# Growth factor receptor-bound protein 2 (GRB2), Homo sapiens [P62993] (entries 1 to 277 of 1111)

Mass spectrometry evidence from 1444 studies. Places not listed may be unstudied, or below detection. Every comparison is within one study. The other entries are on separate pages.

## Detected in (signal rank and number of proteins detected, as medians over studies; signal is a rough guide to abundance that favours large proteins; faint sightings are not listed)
- mammary xenograft tumor (Homo sapiens with Mus musculus) — rank 150 of 8100 (1 study)
- skin-derived mast cells — rank 200 of 4100 (1 study)
- chronic lymphocytic leukemia cells — rank 200 of 3800 (3 studies, 170 to 300)
- OCI-AML3 cells — rank 230 of 4300 (3 studies, 210 to 340)
- B cells — rank 210 of 2900 (3 studies, 120 to 740)
- MM6 cells — rank 300 of 5900 (1 study)
- medulloblastoma tumor — rank 370 of 8300 (1 study)
- Mono-Mac-6 cells — rank 320 of 6000 (1 study)
- microglia — rank 370 of 7200 (1 study)
- naive B cells — rank 250 of 3300 (2 studies, 230 to 270)
- neutrophils — rank 250 of 3100 (4 studies, 200 to 290)
- JeKo-1 cells — rank 350 of 5500 (1 study)
- telencephalic organoids — rank 380 of 5900 (1 study)
- monocytes — rank 270 of 2900 (4 studies, 200 to 320)
- neurons — rank 390 of 5800 (1 study)
- platelets — rank 290 of 3100 (7 studies, 180 to 670)
- U1 cells (Homo sapiens with Human immunodeficiency virus 1) — rank 420 of 6400 (1 study)
- monocytes (Homo sapiens with Zika virus) — rank 290 of 2800 (1 study)
- double-positive cells — rank 410 of 5800 (1 study)
- MV4-11 cells — rank 440 of 6300 (6 studies, 320 to 1000)
- Hep3B2.1-7 cells — rank 450 of 6600 (1 study)
- circulating osteoprogenitor cells — rank 300 of 2900 (1 study)
- leukemic stem/progenitor cells — rank 490 of 7800 (1 study)
- THP-1 cells (Homo sapiens with Semliki Forest virus) — rank 400 of 4900 (1 study)
- peripheral blood mononuclear cells — rank 450 of 5900 (5 studies, 240 to 1300)
- EOL-1 cells — rank 450 of 5900 (1 study)
- mobilized peripheral blood CD34+ cells — rank 560 of 8300 (1 study)
- OCI-AML2 cells — rank 460 of 5200 (2 studies, 290 to 620)
- pancreatic neuroendocrine neoplasm — rank 530 of 7000 (1 study)
- SIG-M5 cells — rank 500 of 5800 (1 study)
- D283 Med cells — rank 640 of 9600 (1 study)
- ML-2 cells — rank 520 of 5800 (1 study)
- CD4+CCR6+ T cells — rank 480 of 5000 (1 study)
- blood platelets — rank 350 of 2600 (4 studies, 230 to 380)
- blood neutrophils — rank 410 of 3500 (10 studies, middle half 310 to 620)
- dentate gyrus — rank 490 of 4900 (1 study)
- SNU-423 cells — rank 580 of 6600 (1 study)
- monocyte-derived macrophages — rank 450 of 3900 (10 studies, middle half 310 to 720)
- TEX cells — rank 590 of 6800 (1 study)
- motor cortex — rank 400 of 3000 (1 study)
- macrophages — rank 440 of 3600 (2 studies, 290 to 590)
- ALL-SIL cells — rank 420 of 3300 (1 study)
- HMy2.C1R cells — rank 650 of 7700 (1 study)
- OCI-AML5 cells — rank 570 of 5900 (1 study)
- SKM-1 cells — rank 590 of 6000 (1 study)
- monocyte-derived dendritic cells — rank 350 of 2100 (1 study)
- iPSC-derived macrophages — rank 510 of 4500 (4 studies, 430 to 850)
- white blood cells — rank 350 of 2100 (2 studies, 320 to 380)
- bone marrow leukemic blasts — rank 360 of 2200 (1 study)
- IMR-90 cells — rank 670 of 7500 (1 study)
- naive T cells — rank 580 of 5400 (1 study)
- iPSC-derived microglia — rank 540 of 4800 (4 studies, 240 to 810)
- SD-1 cells — rank 590 of 5700 (1 study)
- conventional CD4+ T cells — rank 430 of 3000 (1 study)
- SEM cells — rank 710 of 8100 (1 study)
- CD8+ CAR-T cells — rank 630 of 6400 (1 study)
- BeWo b30 cells — rank 500 of 4000 (1 study)
- PL-21 cells — rank 610 of 5700 (1 study)
- iPSC-derived midbrain dopaminergic neurons — rank 670 of 6800 (2 studies, 380 to 960)
- pelvis bone marrow — rank 600 of 5500 (1 study)
- C1R cells — rank 390 of 2200 (1 study)
- medulloblastoma — rank 720 of 7700 (2 studies, 360 to 1100)
- THP-1 cells — rank 550 of 4400 (19 studies, middle half 380 to 950)
- Ramos cells — rank 560 of 4500 (5 studies, 340 to 870)
- PLB-985 cells — rank 640 of 5900 (1 study)
- CD3+ T cells — rank 470 of 3100 (1 study)
- Merkel cell carcinoma xenograft tumor (Homo sapiens with Mus musculus) — rank 870 of 11000 (1 study)
- Ewing sarcoma cells — rank 720 of 7300 (1 study)
- HFFF2 cells (Homo sapiens with Human betaherpesvirus 5) — rank 710 of 6800 (1 study)
- low-density neutrophils — rank 500 of 3200 (1 study)
- Kasumi-1 cells — rank 580 of 4500 (3 studies, 400 to 690)
- pelvis — rank 650 of 5400 (1 study)
- lymphoma cell lines — rank 840 of 9100 (1 study)
- LX-2 cells — rank 760 of 7300 (2 studies, 660 to 860)
- stem cell-derived islets — rank 610 of 4700 (1 study)
- LPS141 cells — rank 730 of 6600 (1 study)
- regulatory T cells — rank 500 of 3100 (1 study)
- cortical plate — rank 460 of 2600 (1 study)
- MCF7 and T47D cells — rank 780 of 7400 (1 study)
- CA1 region of hippocampus — rank 670 of 5300 (1 study)
- UT-7 cells — rank 700 of 5900 (1 study)
- LP-1 cells — rank 820 of 8100 (1 study)
- memory T cells — rank 680 of 5500 (1 study)
- perirhinal cortex — rank 650 of 4900 (1 study)
- neural progenitor cells — rank 750 of 6500 (4 studies, 550 to 1100)
- KG-1 cells — rank 720 of 6000 (1 study)
- MEG-01 cells — rank 800 of 7300 (2 studies, 680 to 910)
- RS4;11 cells — rank 710 of 5800 (1 study)
- MAST109 cells — rank 900 of 8700 (1 study)
- induced neurons — rank 740 of 5900 (5 studies, 620 to 1200)
- SaOS-2 cells — rank 710 of 5400 (2 studies, 600 to 820)
- bone marrow — rank 600 of 3800 (2 studies, 540 to 660)
- U937 cells — rank 710 of 5400 (6 studies, 390 to 1100)
- iPSC-derived dopaminergic neurons — rank 920 of 8800 (1 study)
- induced regulatory T cells — rank 580 of 3500 (1 study)
- Jurkat cells — rank 760 of 5900 (18 studies, middle half 620 to 880)
- thymus — rank 550 of 3100 (1 study)
- MOLM-13 cells — rank 690 of 4800 (4 studies, 410 to 1200)
- fibroblasts (Homo sapiens with human cytomegalovirus) — rank 810 of 6600 (1 study)
- monocyte-derived mature dendritic cells — rank 630 of 3900 (1 study)
- THP-1 macrophages (Homo sapiens with Vaccinia virus) — rank 860 of 7200 (1 study)
- THP-1 macrophages — rank 640 of 4000 (10 studies, middle half 590 to 690)
- KMS-34 cells — rank 700 of 4700 (1 study)
- RPMI-8226 cells — rank 720 of 4900 (3 studies, 690 to 1200)
- cortical neurons — rank 480 of 2200 (1 study)
- entorhinal cortex — rank 720 of 4800 (1 study)
- medulla oblongata — rank 560 of 2900 (1 study)
- vertebra bone marrow — rank 770 of 5400 (1 study)
- ME-1 cells — rank 800 of 5800 (1 study)
- hippocampus — rank 680 of 4100 (4 studies, 610 to 790)
- MUTZ-3 cells — rank 680 of 4200 (1 study)
- ChiPS4 cells — rank 650 of 3900 (1 study)
- cancer cell lines — rank 880 of 6900 (2 studies, 700 to 1100)
- AML cells — rank 810 of 5800 (4 studies, 200 to 1000)
- CD4+ CAR-T cells — rank 760 of 5100 (1 study)
- embryoid bodies — rank 910 of 7200 (1 study)
- substantia nigra — rank 740 of 4800 (3 studies, 560 to 780)
- lymph node perfusate — rank 410 of 1500 (1 study)
- NB4 cells — rank 750 of 4900 (2 studies, 650 to 860)
- cerebral cortex — rank 730 of 4600 (6 studies, 410 to 1400)
- MOLT-16 cells — rank 620 of 3400 (1 study)
- T cells — rank 660 of 3700 (7 studies, 340 to 1300)
- hepatocyte-like cells — rank 620 of 3300 (1 study)
- Mast97 cells — rank 1000 of 8700 (1 study)
- activated CD4+ T cells — rank 640 of 3400 (1 study)
- Purkinje cells — rank 640 of 3400 (1 study)
- trophectoderm-like cells — rank 1000 of 8600 (1 study)
- SET-2 cells — rank 840 of 5900 (1 study)
- umbilical cord blood — rank 520 of 2200 (1 study)
- mature monocyte-derived dendritic cells (Homo sapiens with human herpesvirus 2) — rank 690 of 3800 (1 study)
- K562 cells — rank 860 of 5900 (23 studies, middle half 710 to 1200)
- KG-1a cells — rank 870 of 6000 (1 study)
- CCRF-CEM cells — rank 680 of 3600 (1 study)
- tumor-associated macrophages — rank 770 of 4700 (2 studies, 480 to 1100)
- intermediate monocytes — rank 730 of 4100 (1 study)
- Flp-In 293 cells — rank 1000 of 7700 (1 study)
- hepatic progenitor cells — rank 670 of 3400 (1 study)
- HEK293 Flp-In cells — rank 1100 of 8400 (1 study)
- HMC3 cells — rank 1000 of 8100 (2 studies, 840 to 1200)
- MCF-7 cells — rank 780 of 4600 (33 studies, middle half 600 to 920)
- hippocampal graft (Homo sapiens with Mus musculus) — rank 1000 of 7600 (1 study)
- A2780 cells — rank 910 of 6100 (4 studies, 630 to 1300)
- brain — rank 820 of 4900 (4 studies, 760 to 1100)
- CD8+ T cells — rank 600 of 2600 (3 studies, 540 to 1700)
- LOUCY cells — rank 720 of 3600 (1 study)
- mature monocyte-derived dendritic cells — rank 730 of 3800 (1 study)
- vertebra — rank 900 of 5700 (1 study)
- HT-29 cells — rank 1000 of 7500 (5 studies, 830 to 1600)
- AC16 cells — rank 970 of 6500 (2 studies, 830 to 1100)
- THP-1 cells (Homo sapiens with Mycobacterium marinum) — rank 670 of 3100 (1 study)
- skin mast cells — rank 650 of 2900 (1 study)
- CD4+ T cells — rank 870 of 5200 (4 studies, 420 to 1700)
- KCNR cells — rank 1100 of 8700 (1 study)
- CD8+ T cell clones — rank 650 of 2800 (1 study)
- cortical organoids — rank 860 of 4900 (4 studies, 350 to 1600)
- HEL cells — rank 910 of 5500 (1 study)
- monocyte-derived mature dendritic cells (Homo sapiens with Human alphaherpesvirus 1) — rank 770 of 3900 (1 study)
- MOLT-4 cells — rank 930 of 5600 (2 studies, 900 to 960)
- type 2 skeletal muscle fibers — rank 540 of 1900 (1 study)
- adipose tissue mast cells — rank 680 of 3000 (1 study)
- OECM-1 cells — rank 1000 of 6700 (1 study)
- PC-3 cells — rank 1000 of 6400 (9 studies, middle half 860 to 1200)
- SK-N-BE(2)-C cells — rank 870 of 4700 (1 study)
- MDA-MB-415 cells — rank 800 of 4000 (1 study)
- colon cancer cells — rank 990 of 6100 (1 study)
- monocyte-derived mature dendritic cells (Homo sapiens with Human alphaherpesvirus 2) — rank 790 of 3900 (1 study)
- osteosarcoma cells — rank 1100 of 7100 (1 study)
- 293T cells (Homo sapiens with Severe acute respiratory syndrome coronavirus 2) — rank 1100 of 7600 (1 study)
- HPB-ALL cells — rank 730 of 3200 (1 study)
- MD55A3 cells — rank 1100 of 7700 (1 study)
- GAMG cells — rank 1100 of 7000 (2 studies, 1000 to 1100)
- ACH-3P cells — rank 650 of 2600 (1 study)
- HL-60 cells — rank 870 of 4600 (6 studies, 440 to 1300)
- SK-N-BE(2) cells (Homo sapiens with Human alphaherpesvirus 3) — rank 960 of 5600 (1 study)
- P12-ICHIKAWA cells — rank 740 of 3300 (1 study)
- Panc-1 cells — rank 970 of 5600 (8 studies, middle half 900 to 1300)
- pleura — rank 960 of 5500 (1 study)
- SW620 cells — rank 920 of 5000 (6 studies, 660 to 1100)
- HEK293 cells — rank 960 of 5500 (52 studies, middle half 790 to 1300)
- neuroblastoma cells — rank 630 of 2300 (2 studies, 350 to 900)
- bronchial epithelial cells (Homo sapiens with Severe acute respiratory syndrome coronavirus 2) — rank 960 of 5400 (1 study)
- iPSC-derived astrocytes (Homo sapiens with JC polyomavirus) — rank 1100 of 7600 (1 study)
- dermal microvascular endothelial cells — rank 1100 of 6700 (2 studies, 710 to 1400)
- pluripotent stem cell-derived neurons — rank 840 of 4100 (1 study)
- peripheral blood leukemia cells — rank 990 of 5600 (3 studies, 750 to 1100)
- iPSC-derived neural cells — rank 1200 of 8300 (1 study)
- HSB-2 cells — rank 760 of 3300 (1 study)
- leukocytes — rank 390 of 880 (1 study)
- frontal cortex — rank 780 of 3500 (6 studies, 450 to 1100)
- liver metastasis — rank 1100 of 7000 (1 study)
- MRC-5 cells (Homo sapiens with Simian adenovirus Y25 with Severe acute respiratory syndrome coronavirus 2) — rank 1000 of 5900 (1 study)
- KARPAS-45 cells — rank 780 of 3400 (1 study)
- HCT116 cells — rank 960 of 5100 (34 studies, middle half 880 to 1100)
- OV81.2 cells — rank 1100 of 7200 (1 study)
- BLM cells — rank 1200 of 7700 (1 study)
- colon goblet cells — rank 1100 of 6800 (1 study)
- SW480 cells — rank 1100 of 6500 (9 studies, middle half 890 to 1200)
- H1299 cells — rank 1200 of 7300 (3 studies, 960 to 1200)
- HUVEC-CS cells — rank 1000 of 5900 (1 study)
- neural retina — rank 380 of 810 (1 study)
- Burkitt lymphoma tumor — rank 940 of 4900 (1 study)
- metastatic tumor — rank 620 of 2100 (1 study)
- KM12SM cells — rank 1100 of 6700 (1 study)
- bronchoalveolar lavage fluid — rank 590 of 1900 (4 studies, 380 to 630)
- SKOV3-IP1 cells — rank 1100 of 6300 (1 study)
- cerebellum — rank 830 of 3700 (5 studies, 610 to 1100)
- induced pluripotent stem cells — rank 1200 of 7200 (19 studies, middle half 1000 to 1600)
- 2-cell embryo — rank 1100 of 6100 (1 study)
- skull bone marrow — rank 900 of 4300 (1 study)
- urinary bladder — rank 760 of 3100 (2 studies, 400 to 1100)
- dental pulp stem cells — rank 910 of 4400 (1 study)
- uterine fluid — rank 680 of 2400 (1 study)
- germinal vesicle oocytes — rank 1100 of 6000 (1 study)
- bronchial epithelial cells (Homo sapiens with Severe acute respiratory syndrome-related coronavirus) — rank 1000 of 5400 (1 study)
- gingival crevicular fluid (Homo sapiens with microbial community) — rank 690 of 2500 (1 study)
- induced hepatocytes — rank 1100 of 5900 (1 study)
- lung endothelial cells — rank 1300 of 8500 (1 study)
- carotid artery — rank 650 of 2200 (1 study)
- astrocytes (Homo sapiens with Severe acute respiratory syndrome coronavirus 2) — rank 1000 of 5600 (1 study)
- spleen — rank 800 of 3200 (1 study)
- head and neck squamous cell carcinoma tumor — rank 1400 of 9200 (1 study)
- mature monocyte-derived dendritic cells (Homo sapiens with human herpesvirus 1) — rank 870 of 3800 (1 study)
- brain microvascular endothelial cells — rank 990 of 4900 (5 studies, 820 to 1300)
- HEL92.1.7 cells — rank 1100 of 5800 (1 study)
- kidney endothelial cells — rank 1300 of 8500 (1 study)
- SH-SY5Y cells — rank 1200 of 7300 (14 studies, middle half 1100 to 1500)
- RC-K8 cells — rank 1300 of 7800 (1 study)
- skin organoid epidermis — rank 1200 of 7100 (1 study)
- WPMY-1 cells — rank 790 of 3100 (1 study)
- LN-18 cells — rank 680 of 2300 (1 study)
- U251 cells — rank 1100 of 5400 (3 studies, 1000 to 1100)
- DU145 cells — rank 1100 of 6200 (2 studies, 1000 to 1200)
- pancreatic tumor — rank 1000 of 5100 (4 studies, 580 to 1200)
- melanoma tumor — rank 760 of 2700 (1 study)
- peripheral blood leukocytes — rank 930 of 4100 (1 study)
- LS180 cells — rank 1500 of 11000 (1 study)
- iPSC-derived neuronal cells — rank 1300 of 7600 (1 study)
- H460 cells — rank 1200 of 6500 (1 study)
- LNCaP AI cells — rank 1200 of 6700 (1 study)
- melanoma — rank 1300 of 7300 (3 studies, 980 to 1700)
- gastric tumor tissue immune cells — rank 590 of 1600 (1 study)
- astrocytes (Homo sapiens with Human immunodeficiency virus 1 with Severe acute respiratory syndrome coronavirus 2) — rank 1100 of 5600 (1 study)
- aortic valve — rank 910 of 3800 (1 study)
- SW1463 cells — rank 1400 of 8600 (1 study)
- gastric cancer cell lines — rank 1300 of 7500 (1 study)
- acute myeloid leukemia cells — rank 970 of 4300 (1 study)
- OVSAHO cells — rank 1000 of 5000 (1 study)
- astrocytes — rank 940 of 4000 (3 studies, 740 to 1300)
- 143B cells — rank 1000 of 4500 (1 study)
- cancer-associated fibroblasts — rank 1200 of 6700 (2 studies, 710 to 1700)
- A-498 cells — rank 1100 of 5300 (2 studies, 880 to 1300)
- intrahepatic cholangiocarcinoma cell lines — rank 770 of 2700 (1 study)
- occipital cortex — rank 920 of 3800 (1 study)
- SNU-387 cells — rank 1200 of 6300 (2 studies, 970 to 1400)
- choroid plexus organoids — rank 1200 of 6300 (1 study)
- T-REx-293 cells — rank 1300 of 7100 (2 studies, 1200 to 1400)
- aortic smooth muscle cells — rank 1100 of 5300 (1 study)
- A549 cells (Homo sapiens with Influenza A virus) — rank 1300 of 7100 (4 studies, 1200 to 3200)
- thrombus — rank 640 of 1800 (2 studies, 630 to 640)
- SK-N-BE(2) cells — rank 1200 of 6600 (2 studies, 1000 to 1400)
- Hs68 cells — rank 520 of 1200 (1 study)
- olfactory bulb — rank 840 of 3000 (2 studies, 570 to 1100)
- tumor interstitial fluid — rank 720 of 2200 (1 study)
- 1321N1 cells — rank 1600 of 11000 (1 study)
- RD cells — rank 1400 of 7700 (2 studies, 1100 to 1600)
- lung adenocarcinoma cells — rank 1200 of 5600 (3 studies, 610 to 3400)
- 293T cells — rank 1100 of 5400 (2 studies, 1100 to 1200)
- KM12C cells — rank 1300 of 6800 (1 study)
- HEK293T cells — rank 1100 of 5300 (46 studies, middle half 780 to 1500)
- dorsolateral prefrontal cortex — rank 830 of 2800 (1 study)
- SK-OV-3 cells — rank 1000 of 4400 (4 studies, 720 to 1600)
- subplate — rank 450 of 830 (1 study)
- NALM-6 cells — rank 1400 of 8100 (1 study)
- high-grade glioma — rank 920 of 3500 (2 studies, 860 to 980)
- osteoblasts — rank 1300 of 7100 (1 study)
- HPNE cells — rank 1100 of 4900 (1 study)
- OVCAR-8 cells — rank 1200 of 6000 (3 studies, 1200 to 2100)